Title: Nucleoside diphosphate kinase (YNK1), Candida albicans

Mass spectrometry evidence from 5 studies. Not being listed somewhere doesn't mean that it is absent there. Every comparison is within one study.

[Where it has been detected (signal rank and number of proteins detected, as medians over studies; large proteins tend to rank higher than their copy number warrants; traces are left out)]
• cultured cells — #75 of 3600 (3 studies, 16 to 130)
• bone marrow-derived macrophages (Mus musculus with Candida albicans) — #230 of 9300 (1 study)

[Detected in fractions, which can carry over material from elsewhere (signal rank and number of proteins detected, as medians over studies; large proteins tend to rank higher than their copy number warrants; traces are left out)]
• cultured cells, mitochondria — #130 of 2000 (1 study)

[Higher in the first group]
• Candida albicans SC5314 cells | Spider medium vs YNB minimal medium | 1.8-fold (n=4)